== DAP (Death associated protein), Sus scrofa ==

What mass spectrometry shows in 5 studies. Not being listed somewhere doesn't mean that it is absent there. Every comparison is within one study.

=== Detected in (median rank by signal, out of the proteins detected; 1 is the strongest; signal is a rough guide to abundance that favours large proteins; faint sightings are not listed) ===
pancreas — #420 of 6900 (1 study)
longissimus dorsi muscle — #1100 of 5100 (1 study)
pancreatic ductal organoids — #2600 of 8300 (1 study)
lung — #2700 of 6100 (1 study)
endometrium — #2900 of 5100 (1 study)

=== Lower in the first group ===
longissimus dorsi muscle of large-body Lijiang pigs; 6 months vs 0 months old, large-body Lijiang pigs: 3.3-fold (n=3)
longissimus dorsi muscle of small-body Lijiang pigs; 6 months vs 0 months old, small-body Lijiang pigs: 3-fold (n=3)